Bafilomycin A1 versus mock treatment in mouse MutuDC dendritic cells

MutuDC cells, a mouse dendritic cell line modelling cross-presenting type 1 conventional dendritic cells, were treated with bafilomycin A1 or mock treated. Bafilomycin A1 inhibits the vacuolar H+-ATPase, so endosomes and lysosomes cannot acidify and pH-dependent proteolysis and degradation stall. The study used it to test whether the proteolytic maturation of perforin-2 depends on acidic compartments.

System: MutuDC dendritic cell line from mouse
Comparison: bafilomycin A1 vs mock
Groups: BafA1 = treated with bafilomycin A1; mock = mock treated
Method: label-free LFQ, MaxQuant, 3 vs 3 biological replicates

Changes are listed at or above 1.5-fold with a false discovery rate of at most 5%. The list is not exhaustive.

Of 6334 proteins tested, 231 were higher and 55 lower in “BafA1” than in “mock”.

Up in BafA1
Interleukin-6 receptor subunit beta (Il6st) [Q00560]: 56×, 3/3 agree; E3 ubiquitin-protein ligase RNF130 (Rnf130) [Q8VEM1]: 43×, 3/3 agree; T-lymphocyte activation antigen CD80 (Cd80) [Q00609]: 41×, 3/3 agree; Lysosomal-associated transmembrane protein 5 (Laptm5) [Q61168]: 24×, 3/3 agree; Tumor necrosis factor ligand superfamily member 9 (Tnfsf9) [P41274]: 24×, 3/3 agree; Trans-Golgi network integral membrane protein 1 (Tgoln1/Tgoln2) [Q62313]: 22×, 3/3 agree; Integral membrane protein 2B (Itm2b) [O89051]: 20×, 3/3 agree; mRNA decay activator protein ZFP36L1 (Zfp36l1) [P23950]: 19×, 3/3 agree; Amyloid-beta precursor protein (App) [P12023]: 17×, 3/3 agree; Fibroblast growth factor receptor 1 (Fgfr1) [P16092]: 15×, 3/3 agree; Low-density lipoprotein receptor (Ldlr) [P35951]: 13×, 3/3 agree; Interferon gamma receptor 1 (Ifngr1) [P15261]: 13×, 3/3 agree; Integral membrane protein 2C (Itm2c) [Q91VK4]: 13×, 3/3 agree; Transforming growth factor-beta-induced protein ig-h3 (Tgfbi) [P82198]: 11×, 3/3 agree; Immunoglobulin superfamily member 8 (Igsf8) [Q8R366]: 10×, 3/3 agree; Interleukin-10 receptor subunit beta (Il10rb) [Q61190]: 9.4×, 3/3 agree; Protein jagged-2 (Jag2) [Q9QYE5]: 8.9×, 3/3 agree; Transcription factor MafF (Maff) [O54791]: 8.2×, 3/3 agree; Early growth response protein 3 (Egr3) [P43300]: 8.1×, 3/3 agree; Serine incorporator 3 (Serinc3) [Q9QZI9]: 7.6×, 3/3 agree.
2'-5'-oligoadenylate synthase 1A (Oas1a) [P11928]: 7.2×, 3/3 agree; Cytokine receptor-like factor 2 (Crlf2) [Q8CII9]: 7×, 3/3 agree; Laminin subunit gamma-1 (Lamc1) [P02468]: 6.7×, 3/3 agree; Pleckstrin homology domain-containing family B member 2 (Plekhb2) [Q9QZC7]: 6.5×, 3/3 agree; Receptor-type tyrosine-protein phosphatase S (Ptprs) [B0V2N1]: 6.4×, 3/3 agree; T-cell immunomodulatory protein (Itfg1) [Q99KW9]: 6.2×, 3/3 agree; H-2 class I histocompatibility antigen, Q8 alpha chain (H2-Q8) [P14430]: 6.2×, 3/3 agree; Semaphorin-6D (Sema6d) [Q76KF0]: 6.2×, 3/3 agree; Interferon-induced transmembrane protein 3 (Ifitm3) [Q9CQW9]: 6.1×, 3/3 agree; Transcription factor RelB (Relb) [Q04863]: 6.1×, 3/3 agree; Fibroleukin (Fgl2) [P12804]: 6×, 3/3 agree; E3 ubiquitin-protein ligase MARCHF1 (Marchf1) [Q6NZQ8]: 6×, 3/3 agree; Serine incorporator 1 (Serinc1) [Q9QZI8]: 5.8×, 3/3 agree; Matrix metalloproteinase-9 (Mmp9) [P41245]: 5.7×, 3/3 agree; ICOS ligand (Icoslg) [Q9JHJ8]: 5.7×, 3/3 agree; Cystatin-C (Cst3) [P21460]: 5.5×, 3/3 agree; Protein MTSS 1 (Mtss1) [Q8R1S4]: 5.2×, 3/3 agree; CD81 antigen (Cd81) [P35762]: 5.1×, 3/3 agree; 3'-5' exoribonuclease HELZ2 (Helz2) [E9QAM5]: 5×, 3/3 agree; Sodium-coupled neutral amino acid symporter 2 (Slc38a2) [Q8CFE6]: 4.9×, 3/3 agree.
Solute carrier family 2, facilitated glucose transporter member 1 (Slc2a1) [P17809]: 4.9×, 3/3 agree; Tumor necrosis factor receptor superfamily member 5 (Cd40) [P27512]: 4.8×, 3/3 agree; Steryl-sulfatase (Sts) [P50427]: 4.7×, 3/3 agree; Bone marrow stromal antigen 2 (Bst2) [Q8R2Q8]: 4.7×, 3/3 agree; Semaphorin-4A (Sema4a) [Q62178]: 4.7×, 3/3 agree; Nectin-2 (Nectin2) [P32507]: 4.7×, 3/3 agree; Ubl carboxyl-terminal hydrolase 18 (Usp18) [Q9WTV6]: 4.5×, 3/3 agree; Kallikrein 1-related peptidase b16 (Klk1b16) [P04071]: 4.5×, 3/3 agree; Schlafen family member 5 (Slfn5) [Q8CBA2]: 4.4×, 3/3 agree; Keratinocyte-associated transmembrane protein 2 (Kct2) [Q8K201]: 4.4×, 3/3 agree; C-X-C motif chemokine 16 (Cxcl16) [Q8BSU2]: 4.4×, 3/3 agree; Lactadherin (Mfge8) [P21956]: 4.3×, 3/3 agree; Iron-responsive element-binding protein 2 (Ireb2) [Q811J3]: 4.3×, 3/3 agree; Syndecan-3 (Sdc3) [Q64519]: 4.2×, 3/3 agree; Tripartite motif-containing protein 30A (Trim30a) [P15533]: 4.2×, 3/3 agree; Palmitoyltransferase ZDHHC20 (Zdhhc20) [Q5Y5T1]: 4.1×, 3/3 agree; Protein FAM234B (Fam234b) [Q8BYI8]: 4×, 3/3 agree; H-2 class I histocompatibility antigen, D-37 alpha chain (H2-T23) [P06339]: 4×, 3/3 agree; Neurogenic locus notch homolog protein 2 (Notch2) [O35516]: 3.9×, 3/3 agree; F-box only protein 11 (Fbxo11) [Q7TPD1]: 3.9×, 3/3 agree.
Glutaminyl-peptide cyclotransferase (Qpct) [Q9CYK2]: 3.9×, 3/3 agree; Myelin protein zero-like protein 3 (Mpzl3) [Q3V3F6]: 3.8×, 3/3 agree; H-2 class I histocompatibility antigen, K-B alpha chain (H2-K1) [P01901]: 3.8×, 3/3 agree; Endothelin-converting enzyme 1 (Ece1) [Q4PZA2]: 3.8×, 3/3 agree; Large ribosomal subunit protein uL30m (Mrpl30) [Q9D7N6]: 3.7×, 2/2 agree; Ubiquitin-like protein 3 (Ubl3) [Q9Z2M6]: 3.6×, 3/3 agree; Cell surface glycoprotein CD200 receptor 1 (Cd200r1) [Q9ES57]: 3.6×, 3/3 agree; Collagen alpha-2(IV) chain (Col4a2) [P08122]: 3.5×, 3/3 agree; H-2 class II histocompatibility antigen gamma chain (Cd74) [P04441]: 3.3×, 3/3 agree; Disintegrin and metalloproteinase domain-containing protein 19 (Adam19) [O35674]: 3.3×, 3/3 agree; Killer cell lectin-like receptor subfamily B member 1B allele B (Klrb1b) [Q99JB4]: 3.3×, 3/3 agree; Receptor-type tyrosine-protein phosphatase alpha (Ptpra) [P18052]: 3.2×, 3/3 agree; Collagen alpha-1(IV) chain (Col4a1) [P02463]: 3.2×, 3/3 agree; Cyclin-dependent kinase 18 (Cdk18) [Q04899]: 3.2×, 3/3 agree; Intercellular adhesion molecule 1 (Icam1) [P13597]: 3.2×, 3/3 agree; Syntaxin-11 (Stx11) [Q9D3G5]: 3.1×, 3/3 agree; Carboxypeptidase D (Cpd) [O89001]: 3.1×, 3/3 agree; Monocarboxylate transporter 4 (Slc16a3) [P57787]: 3×, 3/3 agree; Non-receptor tyrosine-protein kinase TYK2 (Tyk2) [Q9R117]: 3×, 3/3 agree; Kunitz-type protease inhibitor 1 (Spint1) [Q9R097]: 2.9×, 3/3 agree.
H-2 class I histocompatibility antigen, D-B alpha chain (H2-D1) [P01899]: 2.9×, 3/3 agree; Protein mono-ADP-ribosyltransferase PARP14 (Parp14) [Q2EMV9]: 2.8×, 3/3 agree; Interferon-induced helicase C domain-containing protein 1 (Ifih1) [Q8R5F7]: 2.8×, 3/3 agree; Cadherin-17 (Cdh17) [Q9R100]: 2.8×, 3/3 agree; Lymphocyte antigen 6E (Ly6e) [Q64253]: 2.8×, 3/3 agree; H(+)/Cl(-) exchange transporter 6 (Clcn6) [O35454]: 2.8×, 3/3 agree; SAM domain-containing protein SAMSN-1 (Samsn1) [P57725]: 2.7×, 3/3 agree; Cathepsin B (Ctsb) [P10605]: 2.7×, 3/3 agree; Carbohydrate sulfotransferase 11 (Chst11) [Q9JME2]: 2.7×, 3/3 agree; Complement factor H (Cfh) [P06909]: 2.7×, 3/3 agree; Semaphorin-4D (Sema4d) [O09126]: 2.7×, 3/3 agree; Ectonucleotide pyrophosphatase/phosphodiesterase family member 1 (Enpp1) [P06802]: 2.7×, 3/3 agree; Junctional adhesion molecule-like (Jaml) [Q80UL9]: 2.7×, 3/3 agree; Frizzled-1 (Fzd1) [O70421]: 2.7×, 3/3 agree; Protein mono-ADP-ribosyltransferase PARP8 (Parp8) [Q3UD82]: 2.6×, 3/3 agree; Phosphatidate phosphatase LPIN1 (Lpin1) [Q91ZP3]: 2.6×, 3/3 agree; Homocysteine-responsive endoplasmic reticulum-resident ubiquitin-like domain member 1 protein (Herpud1) [Q9JJK5]: 2.6×, 3/3 agree; Sodium- and chloride-dependent taurine transporter (Slc6a6) [O35316]: 2.6×, 3/3 agree; T-cell immunoglobulin and mucin domain-containing protein 4 (Timd4) [Q6U7R4]: 2.6×, 3/3 agree; Methylcytosine dioxygenase TET3 (Tet3) [Q8BG87]: 2.5×, 3/3 agree.
MARCKS-related protein (Marcksl1) [P28667]: 2.5×, 3/3 agree; CD82 antigen (Cd82) [P40237]: 2.5×, 3/3 agree; Renin receptor (Atp6ap2) [Q9CYN9]: 2.5×, 3/3 agree; Immunity-related GTPase family M protein 1 (Irgm1) [Q60766]: 2.5×, 3/3 agree; Misshapen-like kinase 1 (Mink1) [Q9JM52]: 2.5×, 3/3 agree; Transcription factor JunB (Junb) [P09450]: 2.4×, 3/3 agree; V-type proton ATPase subunit S1 (Atp6ap1) [Q9R1Q9]: 2.4×, 3/3 agree; Solute carrier family 12 member 7 (Slc12a7) [Q9WVL3]: 2.4×, 3/3 agree; Syntenin-1 (Sdcbp) [O08992]: 2.4×, 3/3 agree; Junctional adhesion molecule A (F11r) [O88792]: 2.3×, 3/3 agree; Transmembrane protein 106A (Tmem106a) [Q8VC04]: 2.3×, 3/3 agree; TNFAIP3-interacting protein 1 (Tnip1) [Q9WUU8]: 2.3×, 3/3 agree; Low affinity immunoglobulin gamma Fc region receptor II (Fcgr2) [P08101]: 2.2×, 3/3 agree; H-2 class II histocompatibility antigen, A-B alpha chain (H2-Aa) [P14434]: 2.2×, 3/3 agree; Carbonic anhydrase 2 (Ca2) [P00920]: 2.1×, 3/3 agree; Leukocyte surface antigen CD47 (Cd47) [Q61735]: 2.1×, 3/3 agree; Golgi-associated plant pathogenesis-related protein 1 (Glipr2) [Q9CYL5]: 2.1×, 3/3 agree; Brain acid soluble protein 1 (Basp1) [Q91XV3]: 2.1×, 3/3 agree; Leptin receptor overlapping transcript-like 1 (Leprotl1) [Q9CQ74]: 2.1×, 3/3 agree; Tripeptidyl-peptidase 1 (Tpp1) [O89023]: 2.1×, 3/3 agree.
CMP-N-acetylneuraminate-poly-alpha-2,8-sialyltransferase (St8sia4) [Q64692]: 2.1×, 3/3 agree; H-2 class II histocompatibility antigen, A beta chain (H2-Ab1) [P14483]: 2×, 3/3 agree; Sequestosome-1 (Sqstm1) [Q64337]: 2×, 3/3 agree; Plexin-A1 (Plxna1) [P70206]: 2×, 3/3 agree; Basigin (Bsg) [P18572]: 2×, 3/3 agree; N-acylglucosamine 2-epimerase (Renbp) [P82343]: 2×, 3/3 agree; Transcription factor E3 (Tfe3) [Q64092]: 2×, 3/3 agree; Transmembrane protein 168 (Tmem168) [Q91VX9]: 1.9×, 3/3 agree; E3 ubiquitin-protein ligase RNF13 (Rnf13) [O54965]: 1.9×, 3/3 agree; Nuclear factor NF-kappa-B p100 subunit (Nfkb2) [Q9WTK5]: 1.9×, 3/3 agree; DNA replication factor Cdt1 (Cdt1) [Q8R4E9]: 1.9×, 3/3 agree; Receptor-type tyrosine-protein phosphatase eta (Ptprj) [Q64455]: 1.9×, 3/3 agree; Protein EVI2A (Evi2a) [P20934]: 1.9×, 3/3 agree; Interferon-activable protein 203 (Ifi203) [O35368]: 1.9×, 3/3 agree; Neuropilin-1 (Nrp1) [P97333]: 1.9×, 3/3 agree; Cell adhesion molecule 1 (Cadm1) [Q8R5M8]: 1.9×, 3/3 agree; Cyclin-dependent kinase 6 (Cdk6) [Q64261]: 1.9×, 3/3 agree; Next to BRCA1 gene 1 protein (Nbr1) [P97432]: 1.8×, 3/3 agree; C-Maf-inducing protein (Cmip) [Q9D486]: 1.8×, 3/3 agree; Copper-transporting ATPase 1 (Atp7a) [Q64430]: 1.8×, 3/3 agree.
Macrophage-expressed gene 1 protein (Mpeg1) [A1L314]: 1.8×, 3/3 agree; Protein tweety homolog 3 (Ttyh3) [Q6P5F7]: 1.8×, 3/3 agree; Tumor necrosis factor alpha-induced protein 2 (Tnfaip2) [Q61333]: 1.8×, 3/3 agree; Disintegrin and metalloproteinase domain-containing protein 10 (Adam10) [O35598]: 1.8×, 3/3 agree; CD166 antigen (Alcam) [Q61490]: 1.8×, 3/3 agree; Epoxide hydrolase 1 (Ephx1) [Q9D379]: 1.8×, 3/3 agree; C-type lectin domain family 12 member A (Clec12a) [Q504P2]: 1.8×, 3/3 agree; Syntaxin-2 (Stx2) [Q00262]: 1.8×, 3/3 agree; Adhesion G protein-coupled receptor E5 (Adgre5) [Q9Z0M6]: 1.8×, 3/3 agree; Ras-related protein R-Ras (Rras) [P10833]: 1.7×, 3/3 agree; Lipolysis-stimulated lipoprotein receptor (Lsr) [Q99KG5]: 1.7×, 3/3 agree; E3 ubiquitin-protein ligase RNF213 (Rnf213) [E9Q555]: 1.7×, 3/3 agree; Deoxycytidine kinase (Dck) [P43346]: 1.7×, 3/3 agree; Guanine nucleotide-binding protein G(q) subunit alpha (Gnaq) [P21279]: 1.7×, 3/3 agree; MLV-related proviral Env polyprotein (P10404): 1.7×, 3/3 agree; Anthrax toxin receptor 2 (Antxr2) [Q6DFX2]: 1.7×, 3/3 agree; Golgin subfamily A member 7 (Golga7) [Q91W53]: 1.7×, 3/3 agree; Integrin alpha-5 (Itga5) [P11688]: 1.7×, 3/3 agree; Ubiquitin-like protein ISG15 (Isg15) [Q64339]: 1.7×, 3/3 agree; Pleckstrin homology domain-containing family O member 2 (Plekho2) [Q8K124]: 1.7×, 3/3 agree.
Tyrosine-protein kinase JAK1 (Jak1) [P52332]: 1.7×, 3/3 agree; Proto-oncogene c-Rel (Rel) [P15307]: 1.7×, 3/3 agree; Lysosome membrane protein 2 (Scarb2) [O35114]: 1.7×, 3/3 agree; Dual adapter for phosphotyrosine and 3-phosphotyrosine and 3-phosphoinositide (Dapp1) [Q9QXT1]: 1.6×, 3/3 agree; Sodium/potassium-transporting ATPase subunit beta-3 (Atp1b3) [P97370]: 1.6×, 3/3 agree; Signal transducer and activator of transcription 1 (Stat1) [P42225]: 1.6×, 3/3 agree; Syntaxin-3 (Stx3) [Q64704]: 1.6×, 3/3 agree; P2X purinoceptor 4 (P2rx4) [Q9JJX6]: 1.6×, 3/3 agree; Apoptosis facilitator Bcl-2-like protein 14 (Bcl2l14) [Q9CPT0]: 1.6×, 3/3 agree; Optineurin (Optn) [Q8K3K8]: 1.6×, 3/3 agree; Tight junction protein 2 (Tjp2) [Q9Z0U1]: 1.6×, 3/3 agree; Transforming growth factor beta-1 proprotein (Tgfb1) [P04202]: 1.6×, 3/3 agree; Interleukin-1 receptor type 2 (Il1r2) [P27931]: 1.6×, 3/3 agree; Plasma membrane calcium-transporting ATPase 1 (Atp2b1) [G5E829]: 1.6×, 3/3 agree; Unconventional myosin-Ig (Myo1g) [Q5SUA5]: 1.6×, 3/3 agree; Anoctamin-6 (Ano6) [Q6P9J9]: 1.6×, 3/3 agree; Stromal interaction molecule 2 (Stim2) [P83093]: 1.6×, 3/3 agree; Ephrin type-A receptor 2 (Epha2) [Q03145]: 1.6×, 3/3 agree; Transient receptor potential cation channel subfamily V member 2 (Trpv2) [Q9WTR1]: 1.6×, 3/3 agree; Tax1-binding protein 1 homolog (Tax1bp1) [Q3UKC1]: 1.6×, 3/3 agree.
Receptor-type tyrosine-protein phosphatase C (Ptprc) [P06800]: 1.6×, 3/3 agree; Squalene monooxygenase (Sqle) [P52019]: 1.6×, 3/3 agree; CD44 antigen (Cd44) [P15379]: 1.5×, 3/3 agree; Platelet glycoprotein 4 (Cd36) [Q08857]: 1.5×, 3/3 agree; Aminopeptidase N (Anpep) [P97449]: 1.5×, 3/3 agree; Zinc finger protein 800 (Znf800) [Q0VEE6]: 1.5×, 3/3 agree; Transferrin receptor protein 1 (Tfrc) [Q62351]: 1.5×, 3/3 agree; Stromal interaction molecule 1 (Stim1) [P70302]: 1.5×, 3/3 agree; Glioma pathogenesis-related protein 1 (Glipr1) [Q9CWG1]: 1.5×, 3/3 agree; Sodium/potassium-transporting ATPase subunit alpha-1 (Atp1a1) [Q8VDN2]: 1.5×, 3/3 agree; Interferon-activable protein 204 (Ifi204) [P0DOV2]: 1.5×, 3/3 agree; Calponin-3 (Cnn3) [Q9DAW9]: 1.5×, 3/3 agree; Solute carrier family 12 member 4 (Slc12a4) [Q9JIS8]: 1.5×, 3/3 agree; Pyrin and HIN domain-containing protein 1 (Pyhin1) [Q8BV49]: 1.5×, 3/3 agree.

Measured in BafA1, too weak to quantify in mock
BCL-6 corepressor-like protein 1 (Bcorl1) [A2AQH4]: 3/3 replicates; SLAM family member 8 (Slamf8) [Q9D3G2]: 3/3 replicates; Cytokine receptor common subunit beta (Csf2rb) [P26955]: 3/3 replicates; Urokinase-type plasminogen activator (Plau) [P06869]: 3/3 replicates; Kunitz-type protease inhibitor 2 (Spint2) [Q9WU03]: 3/3 replicates; Exocyst complex component 3-like protein 4 (Exoc3l4) [Q6DIA2]: 3/3 replicates; C-X-C motif chemokine 9 (Cxcl9) [P18340]: 3/3 replicates; C-C motif chemokine 22 (Ccl22) [O88430]: 3/3 replicates; C-X-C motif chemokine 10 (Cxcl10) [P17515]: 3/3 replicates; Cysteine-rich motor neuron 1 protein (Crim1) [Q9JLL0]: 3/3 replicates; Disintegrin and metalloproteinase domain-containing protein 8 (Adam8) [Q05910]: 3/3 replicates; Deoxyribonuclease gamma (Dnase1l3) [O55070]: 3/3 replicates; C-type lectin domain family 2 member D (Clec2d) [Q91V08]: 3/3 replicates; Sushi domain-containing protein 6 (Susd6) [Q8BGE4]: 3/3 replicates; TGF-beta receptor type-1 (Tgfbr1) [Q64729]: 3/3 replicates; Tumor necrosis factor (Tnf) [P06804]: 3/3 replicates.
Leukemia inhibitory factor receptor (Lifr) [P42703]: 3/3 replicates; NEDD4 family-interacting protein 2 (Ndfip2) [Q91ZP6]: 3/3 replicates; C-X-C motif chemokine 2 (Cxcl2) [P10889]: 3/3 replicates; Low-density lipoprotein receptor-related protein 10 (Lrp10) [Q7TQH7]: 3/3 replicates; Transforming growth factor beta activator LRRC33 (Nrros) [Q8BMT4]: 3/3 replicates; TNF receptor-associated factor 3 (Traf3) [Q60803]: 3/3 replicates; Furin (Furin) [P23188]: 3/3 replicates; Glycoprotein integral membrane protein 1 (Ginm1) [Q91WR6]: 3/3 replicates; Tumor necrosis factor receptor superfamily member 1A (Tnfrsf1a) [P25118]: 3/3 replicates; Argininosuccinate synthase (Ass1) [P16460]: 3/3 replicates; Interleukin-13 receptor subunit alpha-1 (Il13ra1) [O09030]: 3/3 replicates; Cyclin-dependent kinase inhibitor 1 (Cdkn1a) [P39689]: 3/3 replicates; G1/S-specific cyclin-E1 (Ccne1) [Q61457]: 3/3 replicates; Early growth response protein 1 (Egr1) [P08046]: 3/3 replicates; Protein mab-21-like 3 (Mab21L3) [Q8CI17]: 3/3 replicates; E3 ubiquitin-protein ligase RNF149 (Rnf149) [Q3U2C5]: 3/3 replicates.
Semaphorin-4B (Sema4b) [Q62179]: 3/3 replicates; SLAM family member 7 (Slamf7) [Q8BHK6]: 3/3 replicates; G/T mismatch-specific thymine DNA glycosylase (Tdg) [P56581]: 3/3 replicates; Class E basic helix-loop-helix protein 40 (Bhlhe40) [O35185]: 3/3 replicates; 5'-3' exonuclease PLD3 (Pld3) [O35405]: 3/3 replicates.

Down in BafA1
Filamin-A (Flna) [Q8BTM8]: 12×, 3/3 agree; Perilipin-2 (Plin2) [P43883]: 5.1×, 3/3 agree; Alpha-N-acetylgalactosaminidase (Naga) [Q9QWR8]: 4.5×, 3/3 agree; Transcription factor E2F8 (E2f8) [Q58FA4]: 4.4×, 3/3 agree; Rho GTPase-activating protein 19 (Arhgap19) [Q8BRH3]: 4.3×, 3/3 agree; FAD-dependent oxidoreductase domain-containing protein 2 (Foxred2) [Q3USW5]: 3.9×, 3/3 agree; Cytosolic iron-sulfur assembly component 3 (Ciao3) [Q7TMW6]: 3.8×, 3/3 agree; Retinoid-inducible serine carboxypeptidase (Scpep1) [Q920A5]: 3.6×, 3/3 agree; F-box only protein 5 (Fbxo5) [Q7TSG3]: 3.5×, 2/2 agree; 15-hydroxyprostaglandin dehydrogenase [NAD(+)] (Hpgd) [Q8VCC1]: 3×, 3/3 agree; Gamma-interferon-inducible lysosomal thiol reductase (Ifi30) [Q9ESY9]: 2.9×, 3/3 agree; Palmitoyl-protein thioesterase 1 (Ppt1) [O88531]: 2.8×, 3/3 agree; Dual specificity protein kinase TTK (Ttk) [P35761]: 2.7×, 3/3 agree; Cyclic GMP-AMP phosphodiesterase SMPDL3A (Smpdl3a) [P70158]: 2.7×, 3/3 agree; Tissue alpha-L-fucosidase (Fuca1) [Q99LJ1]: 2.6×, 3/3 agree; Ubiquitin carboxyl-terminal hydrolase 37 (Usp37) [Q8C0R0]: 2.6×, 3/3 agree.
45 kDa calcium-binding protein (Sdf4) [Q61112]: 2.6×, 3/3 agree; Ubiquitin-like FUBI-ribosomal protein eS30 fusion protein (Fau) [P62862]: 2.5×, 3/3 agree; Pro-cathepsin H (Ctsh) [P49935]: 2.5×, 3/3 agree; Cingulin-like protein 1 (Cgnl1) [Q6AW69]: 2.4×, 3/3 agree; DNA polymerase epsilon catalytic subunit A (Pole) [Q9WVF7]: 2.2×, 3/3 agree; Cathepsin Z (Ctsz) [Q9WUU7]: 2.2×, 3/3 agree; Thymidine kinase, cytosolic (Tk1) [P04184]: 2.2×, 3/3 agree; Thioredoxin domain-containing protein 16 (Txndc16) [Q7TN22]: 2.2×, 3/3 agree; Enhancer of filamentation 1 (Nedd9) [O35177]: 2.1×, 3/3 agree; DNA replication ATP-dependent helicase/nuclease DNA2 (Dna2) [Q6ZQJ5]: 2×, 3/3 agree; Serine/threonine-protein kinase PLK1 (Plk1) [Q07832]: 2×, 3/3 agree; Death-associated protein kinase 2 (Dapk2) [Q8VDF3]: 2×, 3/3 agree; Acyl-CoA 6-desaturase (Fads2) [Q9Z0R9]: 2×, 3/3 agree; Protein LBH (Lbh) [Q9CX60]: 2×, 3/3 agree; Acyl-CoA (8-3)-desaturase (Fads1) [Q920L1]: 1.9×, 3/3 agree; DDB1- and CUL4-associated factor 12 (Dcaf12) [Q8BGZ3]: 1.9×, 3/3 agree.
AP-4 complex accessory subunit RUSC1 (Rusc1) [Q8BG26]: 1.9×, 3/3 agree; Ferrochelatase, mitochondrial (Fech) [P22315]: 1.9×, 3/3 agree; Protein MAK16 homolog (Mak16) [Q8BGS0]: 1.9×, 3/3 agree; B-cell scaffold protein with ankyrin repeats (Bank1) [Q80VH0]: 1.8×, 3/3 agree; Interferon regulatory factor 8 (Irf8) [P23611]: 1.8×, 3/3 agree; Pleckstrin homology domain-containing family O member 1 (Plekho1) [Q9JIY0]: 1.8×, 3/3 agree; DNA polymerase delta catalytic subunit (Pold1) [P52431]: 1.8×, 3/3 agree; Elongator complex protein 3 (Elp3) [Q9CZX0]: 1.8×, 3/3 agree; Ubiquitin-conjugating enzyme E2 C (Ube2c) [Q9D1C1]: 1.8×, 3/3 agree; N-acylethanolamine-hydrolyzing acid amidase (Naaa) [Q9D7V9]: 1.7×, 3/3 agree; Elongator complex protein 2 (Elp2) [Q91WG4]: 1.7×, 3/3 agree; Protein CREG1 (Creg1) [O88668]: 1.7×, 3/3 agree; Abasic site processing protein HMCES (Hmces) [Q8R1M0]: 1.7×, 3/3 agree; Arylsulfatase B (Arsb) [P50429]: 1.6×, 3/3 agree; Rac GTPase-activating protein 1 (Racgap1) [Q9WVM1]: 1.6×, 3/3 agree; IST1 homolog (Ist1) [Q9CX00]: 1.6×, 3/3 agree.
Golgi integral membrane protein 4 (Golim4) [Q8BXA1]: 1.6×, 3/3 agree; Centromere-associated protein E (Cenpe) [Q6RT24]: 1.6×, 3/3 agree; Ganglioside GM2 activator (Gm2a) [Q60648]: 1.6×, 3/3 agree; Lysosomal alpha-glucosidase (Gaa) [P70699]: 1.5×, 3/3 agree; NADH dehydrogenase [ubiquinone] flavoprotein 2, mitochondrial (Ndufv2) [Q9D6J6]: 1.5×, 3/3 agree; DNA polymerase delta subunit 2 (Pold2) [O35654]: 1.5×, 3/3 agree; Swi5-dependent recombination DNA repair protein 1 homolog (Sfr1) [Q8BP27]: 1.5×, 3/3 agree.

Many transmembrane proteins that are normally degraded in lysosomes rise, including Laptm5, Itm2b, Itm2c, App, Ldlr and the trans-Golgi network protein Tgoln1. Several soluble lysosomal hydrolases fall, such as Naga, Ppt1, Fuca1, cathepsin H and cathepsin Z; this may reflect disturbed delivery of these enzymes when compartments are not acidified. Some activation-associated proteins, such as Cd80, Cxcl9 and Cxcl10, also increase.